Saccharomyces cerevisiae MVD1, Diphosphomevalonate decarboxylase [P32377]

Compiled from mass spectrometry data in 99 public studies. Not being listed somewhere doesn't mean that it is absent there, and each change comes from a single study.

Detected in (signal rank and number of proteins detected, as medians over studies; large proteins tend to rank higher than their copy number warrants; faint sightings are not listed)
- cultured cells  no. 420 of 2800 (92 studies, middle half 320 to 570)
- meiotic cells  no. 410 of 2600 (1 study)
- colonies  no. 620 of 2500 (1 study)

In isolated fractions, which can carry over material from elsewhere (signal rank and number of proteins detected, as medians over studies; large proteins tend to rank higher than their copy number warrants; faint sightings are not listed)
- cultured cells, cytosol  no. 270 of 2600 (1 study)
- cultured cells, soluble fraction  no. 260 of 2200 (4 studies, 180 to 360)
- cultured cells, insoluble fraction  no. 640 of 3000 (2 studies, 350 to 930)
- cultured cells, nucleus  no. 730 of 3300 (1 study)
- cultured cells, 24,000 g pellet  no. 800 of 3400 (1 study)
- cultured cells, 12,000 g pellet  no. 830 of 3600 (1 study)
- cultured cells, 3,000 g pellet  no. 980 of 3900 (1 study)
- cultured cells, 6,000 g pellet  no. 1100 of 4000 (1 study)
- cultured cells, 1,000 g pellet  no. 1000 of 3900 (1 study)

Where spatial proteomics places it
- cytosol  yeast cells

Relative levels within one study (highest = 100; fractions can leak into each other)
- fractions of cultured cells: whole 100, crude membranes 11, ER membranes, Rtn1 immunoisolation 3, carbonate-washed membranes 3
- fractions of cultured cells: 50 kDa filter retentate 100, 100 kDa filter retentate 78, 30 kDa filter retentate 10
- fractions of cultured cells: cytosol 100, 3,000 g pellet 26, 1,000 g pellet 21, 6,000 g pellet 20, down to 78,000 g pellet 7

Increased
- Saccharomyces cerevisiae chemostat cultures at dilution rate 0.2 per hour | nitrogen limitation (C/N 50) vs carbon limitation | 1.9× (n=2)
- Saccharomyces cerevisiae cells | Hsf1 depletion with Msn2/Msn4 deletion vs wild type, at 37 °C for 60 min | 1.8× (n=3)
- clarified lysate of Saccharomyces cerevisiae BY4742 cells from log-phase culture | desiccated and rehydrated soluble fraction vs total lysate | 2.3× (n=3)
- haploid Saccharomyces cerevisiae cells grown in SCD medium | prior heat shock vs no heat shock, 1 h glucose starvation | 2× (n=4)

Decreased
- Saccharomyces cerevisiae cells | 37 °C for 60 min vs 25 °C, wild type | 1.9× (n=3)

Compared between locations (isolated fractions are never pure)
- Saccharomyces cerevisiae cells expressing Elo3 bait grown in SCD complete medium | Elo3-isolated ER membranes vs whole cell lysate | 18× lower (n=3)
- Saccharomyces cerevisiae cells expressing Rtn1 bait grown in SCD complete medium | Rtn1-isolated ER membranes vs whole cell lysate | 12× lower (n=3)